== Fos-related antigen 1 (FOSL1) in Homo sapiens ==

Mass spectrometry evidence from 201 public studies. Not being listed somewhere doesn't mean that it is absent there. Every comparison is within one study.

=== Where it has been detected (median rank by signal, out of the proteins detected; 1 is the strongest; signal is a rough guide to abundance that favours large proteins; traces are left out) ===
* MRC-5 cells	#930 of 3500 (1 study)
* 143B cells	#1100 of 4500 (1 study)
* A1847 cells	#1100 of 4400 (1 study)
* SQ20B cells	#1100 of 3200 (1 study)
* MDA-MB-231-LM2 cells	#1400 of 5600 (1 study)
* IMR-90 cells	#2000 of 7500 (1 study)
* ES-2 cells	#1600 of 4800 (1 study)
* RKO cells	#1600 of 4200 (5 studies, 1400 to 2500)
* T24 cells	#1900 of 5700 (1 study)
* U-87 MG cells	#2200 of 7900 (2 studies, 2100 to 2300)
* SF188 cells	#1300 of 2800 (1 study)
* prostate cancer cells	#1700 of 4500 (2 studies, 290 to 3100)
* SU.86.86 cells	#2300 of 7900 (1 study)
* KYSE-270 cells	#2400 of 8300 (1 study)
* A375R cells	#2000 of 5600 (1 study)
* DKFZ-BT40 cells	#2100 of 5600 (1 study)
* LM2 cells	#2400 of 7400 (1 study)
* H1975 cells	#1500 of 3000 (1 study)
* A431 cells	#2500 of 7900 (3 studies, 1400 to 2900)
* keratinocytes	#1800 of 4100 (2 studies, 1100 to 2500)
* TIG-3 cells	#2300 of 6700 (1 study)
* SNU-C5 cells (Homo sapiens with Escherichia coli)	#2700 of 9100 (1 study)
* K029A cells	#2300 of 6300 (1 study)
* JSQ-3 cells	#1700 of 3300 (1 study)
* SK-OV-3 cells	#1900 of 3900 (1 study)
* SK-MEL-147 cells	#2800 of 8000 (1 study)
* Patu-T cells	#1700 of 2800 (1 study)
* RPE1 cells	#2000 of 3800 (2 studies, 1800 to 2100)
* OVCAR-8 cells	#2500 of 6300 (2 studies, 1500 to 3500)
* A375 cells	#2500 of 6000 (11 studies, middle half 2100 to 3300)
* OE33 cells	#2200 of 4600 (2 studies, 2100 to 2200)
* SNU-C5 cells	#2900 of 8000 (1 study)
* PC-3 cells	#2800 of 7200 (6 studies, 1600 to 4700)
* MDA-MB-231 cells	#2400 of 5600 (21 studies, middle half 2000 to 3100)
* PANC-1 cells	#3000 of 7800 (3 studies, 1800 to 3900)
* BT40 cells	#2300 of 4600 (1 study)
* N/TERT-1 keratinocytes	#2800 of 6900 (1 study)
* HaCaT cells	#2900 of 7100 (2 studies, 2900 to 3000)
* HFF-1 cells (Homo sapiens with Monkeypox virus)	#1900 of 3000 (1 study)
* BLM cells	#3200 of 7700 (1 study)
* EBC-1 cells	#2600 of 5000 (2 studies, 1600 to 3500)
* HT-1080 cells	#3400 of 8200 (3 studies, 2200 to 4000)
* HFFF-TERT fibroblasts (Homo sapiens with human cytomegalovirus)	#2900 of 5800 (1 study)
* H441 cells	#3400 of 7600 (3 studies, 1500 to 3800)
* cultured breast cell line	#3200 of 6900 (1 study)
* SCC61 cells	#2200 of 3300 (1 study)
* A431/CCKBR cells	#2300 of 3500 (1 study)
* LX-2 cells	#3400 of 7300 (2 studies, 3100 to 3700)
* 1BR3-hTERT cells	#3400 of 7400 (1 study)
* MelJuSo cells	#2900 of 5000 (2 studies, 1900 to 3800)
* tumor pericytes	#3000 of 5600 (1 study)
* Panc 10.05 cells	#3000 of 5500 (1 study)
* LPS141 cells	#3300 of 6600 (1 study)
* PEO1 cells	#3300 of 6300 (1 study)
* NCI-H1975 cells	#3700 of 7900 (1 study)
* HaCaT cells (Homo sapiens with Human alphaherpesvirus 1)	#3200 of 5800 (1 study)
* HLE-B3 cells	#2800 of 4600 (1 study)
* hepatic stellate cells	#3400 of 6400 (1 study)
* 1321N1 cells	#4400 of 11000 (1 study)
* SNU-423 cells	#3500 of 6600 (1 study)
* N/TERT keratinocytes	#2900 of 4700 (1 study)
* BJ-5ta cells	#3500 of 6400 (1 study)
* mesenchymal stem cells	#3600 of 6800 (1 study)
* fibroblasts	#3700 of 7300 (3 studies, 3700 to 4600)
* Hs 578T cells	#3300 of 5800 (1 study)
* liver sinusoidal endothelial cells	#3600 of 6800 (1 study)
* AsPC-1 cells	#3600 of 6700 (1 study)
* RPTEC/TERT1 cells	#2800 of 4000 (1 study)
* MD55A3 cells	#3900 of 7700 (1 study)
* OKF6/TERT1 cells	#2900 of 4100 (1 study)
* U2OS cells	#4000 of 8000 (1 study)
* brain endothelial cells	#4200 of 8500 (1 study)
* HCT116 cells	#3700 of 6700 (16 studies, middle half 2800 to 4200)
* urothelial cells (Homo sapiens with BK polyomavirus)	#4000 of 7500 (1 study)
* skin fibroblasts	#3800 of 6800 (2 studies, 2100 to 5500)
* SW480 cells	#4400 of 8800 (2 studies, 4000 to 4700)
* cultured cancer cells	#4300 of 8300 (1 study)
* aortic endothelial cells	#4400 of 8600 (1 study)
* dermal fibroblasts	#3300 of 4900 (2 studies, 2700 to 3900)
* hTERT RPE-1 cells	#4000 of 7100 (1 study)
* luminal progenitor cells	#3600 of 5800 (1 study)
* GAMG cells	#4100 of 7400 (1 study)
* EA.hy926 cells	#4200 of 7900 (2 studies, 3300 to 5100)
* bronchial epithelial cells (Homo sapiens with Severe acute respiratory syndrome coronavirus 2)	#3500 of 5400 (1 study)
* urothelial cells	#4200 of 7500 (1 study)
* H4 cells	#3500 of 5100 (1 study)
* HT-29 cells	#4300 of 7500 (1 study)
* HFFF-TERT fibroblasts (Homo sapiens with Vaccinia virus)	#3800 of 5800 (1 study)
* DKFZ-BT66 cells	#3800 of 5700 (1 study)
* HFFF-TERT fibroblasts	#3800 of 5700 (1 study)
* KM12 cells	#4200 of 6700 (1 study)
* umbilical vein endothelial cells	#4100 of 6500 (1 study)
* SW1990 cells	#4400 of 7000 (1 study)
* renal proximal tubular epithelial cells (Homo sapiens with BK polyomavirus)	#4600 of 7500 (1 study)
* gastric cancer cell lines	#4600 of 7500 (1 study)
* fibroblasts (Homo sapiens with Murine respirovirus)	#4500 of 7300 (1 study)
* Calu-3 cells	#4600 of 7400 (2 studies, 4500 to 4600)
* ARPE-19 cells	#4900 of 8300 (1 study)
* lung endothelial cells	#5000 of 8500 (1 study)
* kidney endothelial cells	#5000 of 8500 (1 study)
* OVCAR-3 cells	#4600 of 7300 (1 study)
* SW620 cells	#4600 of 7200 (1 study)
* Huh7 cells	#4600 of 7200 (1 study)
* renal proximal tubular epithelial cells	#4800 of 7500 (1 study)
* WM239A cells	#4700 of 7200 (1 study)
* OV81.2 cells	#4800 of 7200 (1 study)
* HFFF2 cells (Homo sapiens with Human betaherpesvirus 5)	#4700 of 6800 (1 study)
* MCF7 cells	#5200 of 8200 (2 studies, 4900 to 5600)
* NCI-H1568 cells	#4900 of 7200 (1 study)
* SK-MEL-2 cells	#5200 of 8000 (1 study)
* SK-MEL-28 cells	#6100 of 11000 (1 study)
* OV231 cells	#5000 of 7200 (1 study)
* PSN1 cells	#5600 of 8900 (1 study)
* HUVEC	#5600 of 8500 (1 study)
* HEK293 cells	#6400 of 11000 (1 study)
* foreskin fibroblasts	#5900 of 8800 (1 study)
* LS180 cells	#6600 of 11000 (1 study)

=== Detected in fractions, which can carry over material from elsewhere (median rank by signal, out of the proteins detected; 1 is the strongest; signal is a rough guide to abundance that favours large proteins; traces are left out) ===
* MDA-MB-231 cells, nucleus	#1100 of 4600 (1 study)
* fibroblasts, nucleus (Homo sapiens with Murine respirovirus)	#2000 of 6600 (1 study)

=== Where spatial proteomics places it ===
* nucleus	NCI-H1568 cells, NCI-H1975 cells

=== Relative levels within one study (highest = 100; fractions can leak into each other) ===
* pleura cancer cell lines 100, autonomic ganglia cancer cell lines 82, pancreas cancer cell lines 48, urinary tract cancer cells 45, down to prostate cancer cell lines 4
* BT-549 cells 100, HCC1937 cells 93, HCC1954 cells 79, HCC1569 cells 25, down to MCF7 cells 14
* SUM149PT cells 100, HCC38 cells 91, HCC1143 cells 60, BT-20 cells 52, down to MCF7 cells 16
* MDA-MB-231 cells 100, HCC1937 cells 38, BT-549 cells 36, MDA-MB-468 cells 32, down to HCC2157 cells 12
* A375 cells 100, RPMI-7951 cells 69, SK-MEL-3 cells 30, SK-MEL-1 cells 28, down to G-361 cells 9
* SU.86.86 cells 100, KYSE-270 cells 90
* RPE1 cells 100, HCT116 cells 52, U2OS cells 33, HEK293T cells 6
* PH5CH hepatocytes 100, HLE cells 90, HLF cells 71, SNU-387 cells 61, down to HepG2 cells 2
* SK-MEL-147 cells 100, A431 cells 99, LPS141 cells 80, BLM cells 76, down to NCI-H2030 cells 6
* Panc 10.05 cells 100, AsPC-1 cells 81, PANC-1 cells 51, SW1990 cells 47, down to MIA PaCa-2 cells 34
* PH5CH cells 100, PH5CH-LTm cells 98, PH5CM-LTb1 cells 94, HLE cells 91, down to HepG2 cells 2
* ES-2 cells 100, JHOC-5 cells 7

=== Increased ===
* auranofin vs untreated control [human A375 melanoma cells]: 1.5x (n=3)
* BRAF inhibitor-resistant vs sensitive A375 cells [human A375 melanoma cells]: 3.9x (n=3)
* CR-1-31-B (10 nM, 36 h) vs DMSO [human A375 melanoma cells]: 2.6x (n=4)
* CR-1-31-B (10 nM, 36 h) vs DMSO [BRAF-inhibitor-resistant human A375R melanoma cells selected with PLX4032]: 1.5x (n=4)
* BRAF-inhibitor-resistant A375R vs parental A375, both DMSO-treated [BRAF-inhibitor-resistant human A375R melanoma cells selected with PLX4032 vs human A375 melanoma cells]: 2.4x (n=4)
* 225Ac-PP-F11N (10 kBq/mL, 2 h) vs untreated [human A431 epidermoid carcinoma cells overexpressing CCKBR]: 1.8x (n=3)
* NS1 G184R vs NS1 G184 virus (dsRNA-binding mutant, F103/M106 background) [human A549 cells]: quantified only in dsRBD mutant FM G184R (n=6)
* RS-35d (20 µM, 24 h) vs DMSO vehicle [human BxPC-3 pancreatic ductal adenocarcinoma cells]: 6.5x (n=3)
* 1 µM Compound X (18 h) vs DMSO vehicle [primary human intrahepatic cholangiocytes grown in culture]: 2.4x (n=3)
* covalent PIN1 inhibitor CL41 vs DMSO [cultured human cells]: 1.8x (n=2)
* covalent PIN1 inhibitor CL71 vs DMSO [cultured human cells]: 1.4x (n=2)
* Torin plus ATR inhibitor vs Torin alone [cultured human cells (FamC set)]: 1.4x (n=4)
* Sendai virus (8 h) vs uninfected [human fibroblast cells]: 1.3x (n=2)
* 20 µM berberine vs DMSO control [human HCT116 colon cancer cells]: 2.4x (n=3, technical repeats)
* 40 µM berberine vs DMSO control [human HCT116 colon cancer cells]: 3.3x (n=3, technical repeats)
* auxin-induced UPF1 depletion (24 h) vs DMSO [human HCT116 cells with auxin-inducible degron-tagged UPF1]: 1.7x (n=4)
* vaccinia virus 4 h vs 18 h mock [human HFFF-TERT fibroblasts]: 1.4x (n=3)
* narciclasine (24 h) vs DMSO [human HMC3 microglial cells]: 1.9x (n=3)
* NCGC-6782 (1 µM, 24 h) vs DMSO [human HT-1080 cells]: 3.3x (n=4)
* 6 h (S phase) vs 0 h after release from palbociclib arrest [human hTERT-RPE-1 cells synchronised with palbociclib]: 1.3x (n=2)
* 10 h (G2) vs 0 h after release from palbociclib arrest [human hTERT-RPE-1 cells synchronised with palbociclib]: 1.4x (n=2)
* 15 h (M/early G1) vs 0 h after release from palbociclib arrest [human hTERT-RPE-1 cells synchronised with palbociclib]: 1.4x (n=2)
* 1 mM FAC vs untreated [human Huh7 hepatoma cells]: 1.5x (n=4)
* 10 mM FAC with copper vs untreated [human Huh7 hepatoma cells]: 2.1x (n=4)
* 10 mM FAC with copper vs 10 mM FAC alone [human Huh7 hepatoma cells]: 1.7x (n=4)
* 8 uM Bortezomib (4 h) vs untreated, proliferative cells [human IMR90 lung fibroblasts]: 1.7x (n=4)
* 8 uM Bortezomib (4 h) vs untreated, senescent cells [human IMR90 lung fibroblasts]: 1.8x (n=4)
* erdafitinib-resistant vs parental [human JMSU1 bladder cancer cells]: 3.4x (n=3)
* chronic BRAF-inhibitor resistant vs parental, both DMSO-treated [human K029A melanoma cells]: 22x (n=3)
* squamous cell carcinoma vs adenocarcinoma [early-stage non-small cell lung cancer tumours]: 1.4x (n=32)
* TGF-β1 (10 days) vs untreated [human MCF10A cells]: 1.6x (n=2)
* TR-57 (150 nM, 48 h) vs DMSO vehicle [human MDA-MB-231 triple-negative breast cancer cells]: 2x (n=11)
* CD44 siRNA knockdown vs control [human MDA-MB-468 breast cancer cells]: 1.5x (n=3)
* PC3 prostate cancer cells vs benign RWPE-1 cells, both in MEM [human PC3 prostate cancer cells vs human RWPE-1 benign prostate epithelial cells]: 19x (n=3)
* 12 h after enzymatic dissociation vs undissociated monolayer [human induced pluripotent stem cell-derived retinal pigment epithelium monolayers]: 10x (n=3)
* 48 h after enzymatic dissociation vs undissociated monolayer [human induced pluripotent stem cell-derived retinal pigment epithelium monolayers]: 3.3x (n=3)
* SW620 vs SW480 cells [human SW620 colorectal adenocarcinoma cells vs human SW480 colorectal adenocarcinoma cells]: 1.9x (n=3)
* temozolomide for 6 days vs untreated [human U251 glioblastoma cells under continuous temozolomide treatment]: quantified only in Day 6 (n=5)
* temozolomide for 10 days vs untreated [human U251 glioblastoma cells under continuous temozolomide treatment]: quantified only in Day 10 (n=5)
* 100 mM ethanol for 48 h vs untreated [human VL-17A cells (HepG2 derivative overexpressing alcohol dehydrogenase and CYP2E1)]: 3.4x (n=5)

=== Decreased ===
* 6 Gy irradiation (48 h) vs untreated, in PBRM1 knockout cells [human 1BR3-hTERT immortalized fibroblasts]: 1.6x (n=2)
* 12 h vs 0 h in culture, untreated [human A375 melanoma cells]: 1.4x (n=3)
* gefitinib (24 h) vs untreated, both with control siRNA [human A431 epidermoid carcinoma cells]: 2.1x (n=3)
* gefitinib (48 h) vs untreated, both with control siRNA [human A431 epidermoid carcinoma cells]: 3.2x (n=3)
* gefitinib (24 h) vs untreated, both with BCL6 siRNA [human A431 epidermoid carcinoma cells]: 1.8x (n=3)
* gefitinib (48 h) vs untreated, both with BCL6 siRNA [human A431 epidermoid carcinoma cells]: 2.3x (n=3)
* SARS-CoV-2 infection (24 h) vs mock [human Calu-3 cells]: 1.6x (n=3)
* STM METTL3 inhibitor vs DMSO [cultured human cells]: 1.5x (n=4)
* 14 days of differentiation (PBS) vs undifferentiated [human neural stem cells differentiated in culture for 14 days vs human neural stem cells in culture]: quantified only in undifferentiated (n=3)
* Sendai virus infection vs uninfected [subcellular fractions of human fibroblast cells]: 1.7x (n=3)
* 5 µM FRB44 vs untreated [patient-derived GNS166 glioma stem cells cultured as adherent neural stem cell cultures]: 2.5x (n=4)
* 5 µM FRB56 vs untreated [patient-derived GNS166 glioma stem cells cultured as adherent neural stem cell cultures]: 3.1x (n=4)
* gefitinib-resistant HCC827/GR vs parental HCC827 [human HCC827 lung adenocarcinoma cells]: quantified only in HCC827 parental (n=3)
* indisulam (24 h) vs DMSO [human HCT116 cells]: 1.8x (n=6)
* CD44 siRNA knockdown vs control [human Hs578T breast cancer cells]: 1.4x (n=3)
* miR-940 overexpression vs control pre-miR transfection [human HT-1080 fibrosarcoma cells]: 1.6x (n=4)
* replicative senescent vs proliferative, both ATP-supplemented [NP-40-soluble fraction of human IMR90 lung fibroblasts]: 1.6x (n=4)
* Inflachromene (5 days) vs untreated [proliferative early-passage human IMR90 lung fibroblasts]: 2.1x (n=3)
* DMAG-17 (3 days) vs untreated [proliferative early-passage human IMR90 lung fibroblasts]: 6.3x (n=3)
* serum starvation (0.01% FBS, 1 day) vs complete medium [proliferative early-passage human IMR90 lung fibroblasts]: 3x (n=3)
* iPSC 201B7 vs parental dermal fibroblasts [human induced pluripotent stem cells 201B7 vs human dermal fibroblasts HDF1388 in culture]: quantified only in Fibroblasts (n=3)
* pitavastatin (24 h) vs DMSO, in BRAF-inhibitor resistant cells [human K029A melanoma cells]: 1.4x (n=3)
* 10-fold excess cysteine vs complete medium (24 h) [human K562 cells]: 3x (n=4)
* 100 nM CG-428 (2 h) vs DMSO [human KM-12 colorectal cancer cells]: 2.5x (n=3)
* 100 nM JWJ-378 (6 h) vs DMSO [human KM-12 colorectal cancer cells]: 4.6x (n=3)
* differentiation day 1 (24 h) vs proliferating myoblasts (day -1) [immortalized human KM155C25 skeletal muscle satellite cells]: 2.5x (n=3)
* differentiation day 2 (48 h) vs proliferating myoblasts (day -1) [immortalized human KM155C25 skeletal muscle satellite cells]: 2.6x (n=3)
* differentiation day 3 (72 h) vs proliferating myoblasts (day -1) [immortalized human KM155C25 skeletal muscle satellite cells]: 2.8x (n=3)
* differentiation day 4 (96 h) vs proliferating myoblasts (day -1) [immortalized human KM155C25 skeletal muscle satellite cells]: 2.7x (n=3)
* palbociclib (7 days) vs DMSO, in serum-containing medium [human MDA-MB-231 breast cancer cells]: 3.1x (n=2)
* palbociclib (7 days) vs DMSO, serum-free medium for the last 24 h [human MDA-MB-231 breast cancer cells]: 3x (n=3)
* actinomycin D (18 h) vs untreated [human MDA-MB-231 breast cancer cells]: 1.5x (n=5)
* wheldone (1 µM, 24 h) vs DMSO [human OVCAR3 ovarian cancer cells]: 1.9x (n=3)
* PRLX-93936 (500 nM, 10 h) vs DMSO [human PANC-1 pancreatic cancer cells]: 2.9x (n=3)
* RMC-7977 (24 h) vs DMSO [human PANC-1 pancreatic cancer cells]: 3x (n=3)
* RMC-7977 (168 h) vs DMSO [human PANC-1 pancreatic cancer cells]: 6.6x (n=3)
* 5 uM brequinar (24 h) vs DMSO [human PaTu-8988T pancreatic cancer cells]: 1.5x (n=3)
* long-term zinc treatment vs untreated [human PC-3 prostate cancer cells]: 2.6x (n=3)
* β-boswellic acid (50 µM, 48 h) vs untreated [human PC-3 prostate cancer cells]: 2.2x (n=3)
* day 8 vs day 0 of neuronal induction, 2D culture [human ReNcell neural stem cells differentiated into neurons]: 2.1x (n=2)
* day 18 vs day 0 of neuronal induction, 2D culture [human ReNcell neural stem cells differentiated into neurons]: 2x (n=2)
* day 3 vs day 0 of neuronal induction, 3D culture [human ReNcell neural stem cells differentiated into neurons]: 2.3x (n=2)
* day 8 vs day 0 of neuronal induction, 3D culture [human ReNcell neural stem cells differentiated into neurons]: 2.6x (n=2)
* day 18 vs day 0 of neuronal induction, 3D culture [human ReNcell neural stem cells differentiated into neurons]: 4x (n=2)
* Pladienolide B (1.5 nM, 48 h) vs untreated [human SW620 colorectal adenocarcinoma cells]: 1.3x (n=3)
* aging vs control [human WI-38 fibroblast cells]: 3.4x

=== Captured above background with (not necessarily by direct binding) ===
* N-terminal miniTurbo-SOX10 pull-down vs NLS-miniTurbo control [streptavidin pull-downs of biotinylated proteins from human A375 melanoma cells expressing miniTurbo-tagged SOX10 vs streptavidin pull-downs of biotinylated proteins from human A375 melanoma cells expressing nuclear-localized miniTurbo]: quantified only in mT-SOX10 (n=3)
* C/EBPα p42-BirA vs BirA alone [neutravidin pull-downs of biotinylated proteins from human NB4 cells expressing BirA ligase]: 7.7x (n=8)
* C/EBPα p30-BirA vs BirA alone [neutravidin pull-downs of biotinylated proteins from human NB4 cells expressing BirA ligase]: 3.8x (n=4)
* 673A-MA probe pull-down vs DMSO no-probe control [streptavidin pull-downs from human cells with doxycycline-induced NRAS Q61R expression after 14 days of senescence induction]: quantified only in 673A-MA probe (n=4)
* JUN IP in DMSO-treated cells vs JUN IP in JUN-knockout cells [anti-JUN immunoprecipitates from nuclear extracts of human SAOS-2 cells]: 43x (n=4)
* FOSL1 pull-down vs control IgG [anti-FOSL1 immunoprecipitates from in vitro differentiated human Th17 cells derived from umbilical cord blood naive CD4+ T cells]: quantified only in FOSL1 IP (n=3)
* myc-BirA*-TLE1 proximity labelling vs myc-BirA* alone [streptavidin pull-downs from human U2OS cells expressing myc-BirA* constructs]: quantified only in TLE1 bait (n=2)
* myc-BirA*-TLE3 proximity labelling vs myc-BirA* alone [streptavidin pull-downs from human U2OS cells expressing myc-BirA* constructs]: quantified only in TLE3 bait (n=2)
* TurboID-MAFG proximity labeling vs TurboID-NLS control [streptavidin pull-downs of biotinylated proteins from human WM164 melanoma cells expressing TurboID]: 3.2x (n=3)

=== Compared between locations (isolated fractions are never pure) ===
* HepG2 cells vs PH5CH hepatocytes [Homo sapiens]: 43x lower (n=3)

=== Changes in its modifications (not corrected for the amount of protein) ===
* S101 phosphorylation (P15407): MRTX1257 (24 h) vs DMSO [human NCI-H358 lung cancer cells]: 1.4x lower (n=4)
* S101 phosphorylation (P15407): MRTX1257 (72 h) vs DMSO [human NCI-H358 lung cancer cells]: 1.9x lower (n=4)
* S101 phosphorylation (P15407): 10% serum (10 min) vs untreated [human HepG2 cells]: 20x higher (n=4)
* S101 phosphorylation (P15407): erdafitinib-resistant vs parental [human JMSU1 bladder cancer cells]: 4.1x higher (n=3)
* S101 phosphorylation (P15407): MRTX1257 (24 h) vs DMSO [human MIA PaCa-2 pancreatic cancer cells]: 2.9x lower (n=4)
* S101 phosphorylation (P15407): brigatinib (2.5 µM, 24 h) vs untreated [human OVCAR-8 ovarian cancer cells]: 1.7x lower (n=3)
* S101 phosphorylation (P15407): DYRK1A(WT)-SFB overexpression vs parental [human RPE-1 retinal pigment epithelial cells]: 3.1x lower (n=4)
* S101 phosphorylation (P15407): kinase-dead DYRK1A(K188R)-SFB vs wild-type DYRK1A-SFB overexpression [human RPE-1 retinal pigment epithelial cells]: 3.1x higher (n=4)
* S101 phosphorylation (P15407): LB-100 (4 µM, 12 h) vs untreated [human SW-480 colorectal adenocarcinoma cells]: 3x higher (n=4)
* S101 phosphorylation (P15407): MRTX1257 (72 h) vs DMSO [human SW837 colorectal cancer cells]: 1.7x lower (n=4)
* S191 phosphorylation (P15407): brigatinib (2.5 µM, 24 h) vs untreated [human OVCAR-8 ovarian cancer cells]: 1.8x lower (n=3)
* S191 phosphorylation (P15407): DYRK1B-SFB overexpression (doxycycline, 36 h) vs DYRK1B control line [human RPE1 epithelial cells]: 1.5x lower (n=2)
* S252 phosphorylation (P15407): brigatinib (2.5 µM, 24 h) vs untreated [human OVCAR-8 ovarian cancer cells]: 4.3x lower (n=3)
* S253 phosphorylation (P15407): brigatinib (2.5 µM, 24 h) vs untreated [human OVCAR-8 ovarian cancer cells]: 5.1x lower (n=3)
* S265 phosphorylation (P15407): 10% serum (10 min) vs untreated [human cardiac myocytes (HCM) in culture]: 6.9x lower (n=4)
* S265 phosphorylation (P15407): 10% serum (10 min) vs untreated [human DLD-1 cells]: 3.4x lower (n=4)
* S265 phosphorylation (P15407): 10% serum (10 min) vs untreated [human ML-1 cells]: 8.5x lower (n=4)
* S265 phosphorylation (P15407): brigatinib (2.5 µM, 24 h) vs untreated [human OVCAR-8 ovarian cancer cells]: 1.9x lower (n=3)
* S265 phosphorylation (P15407): USP7 inhibitor (2 h) vs untreated [human retinal pigment epithelial cells]: 1.3x lower (n=3)
* S265 phosphorylation (P15407): USP7 inhibitor (4 h) vs untreated [human retinal pigment epithelial cells]: 1.5x lower (n=2)
* S265 phosphorylation (P15407): DYRK1B-SFB overexpression (doxycycline, 36 h) vs DYRK1B control line [human RPE1 epithelial cells]: 3x lower (n=2)
* S265 phosphorylation (P15407): trametinib (1 µM, 2 h) vs DMSO [human WM239a melanoma cells stably expressing BRAF V600E]: 2.6x lower (n=4)
* S74 phosphorylation (P15407): MRTX1257 (24 h) vs DMSO [human NCI-H358 lung cancer cells]: 2.6x lower (n=4)
* S74 phosphorylation (P15407): MRTX1257 (72 h) vs DMSO [human NCI-H358 lung cancer cells]: 2x lower (n=4)
* S74 phosphorylation (P15407): cisplatin for 24 h vs untreated, V5 control cells [human OVCAR5 ovarian cancer cells]: 2.9x lower (n=4)
* S74 phosphorylation (P15407): cisplatin for 24 h vs untreated, V5-CT45 cells [human OVCAR5 ovarian cancer cells]: 2.9x lower (n=4)
* S74 phosphorylation (P15407): brigatinib (2.5 µM, 24 h) vs untreated [human OVCAR-8 ovarian cancer cells]: 1.5x lower (n=3)
* S74 phosphorylation (P15407): DYRK1B-SFB overexpression (doxycycline, 36 h) vs DYRK1B control line [human RPE1 epithelial cells]: 1.7x lower (n=2)
* S74 phosphorylation (P15407): DYRK1A(WT)-SFB overexpression vs parental [human RPE-1 retinal pigment epithelial cells]: 4.3x lower (n=4)
* S74 phosphorylation (P15407): kinase-dead DYRK1A(K188R)-SFB vs wild-type DYRK1A-SFB overexpression [human RPE-1 retinal pigment epithelial cells]: 4.6x higher (n=4)
* S74 phosphorylation (P15407): LB-100 (4 µM, 12 h) vs untreated [human SW-480 colorectal adenocarcinoma cells]: 2.5x higher (n=4)
* S74 phosphorylation (P15407): 10 µM ALGERNON (72 h) vs untreated [human U251 glioblastoma cells]: 2.1x higher (n=4)
* T267 phosphorylation (P15407): brigatinib (2.5 µM, 24 h) vs untreated [human OVCAR-8 ovarian cancer cells]: 2.3x lower (n=3)
* T267 phosphorylation (P15407): DYRK1A(WT)-SFB overexpression vs parental [human RPE-1 retinal pigment epithelial cells]: 1.8x lower (n=4)
* T267 phosphorylation (P15407): kinase-dead DYRK1A(K188R)-SFB vs wild-type DYRK1A-SFB overexpression [human RPE-1 retinal pigment epithelial cells]: 1.8x higher (n=4)